Bos taurus PLEKHO2 – Pleckstrin homology domain-containing family O member 2

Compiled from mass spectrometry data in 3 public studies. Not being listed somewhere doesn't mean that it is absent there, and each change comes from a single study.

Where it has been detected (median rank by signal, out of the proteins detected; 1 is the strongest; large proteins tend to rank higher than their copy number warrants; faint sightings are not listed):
- testis | #1800 of 4400 (1 study)
- granulosa cells | #1900 of 4100 (1 study)
- myoblasts | #2200 of 4800 (1 study)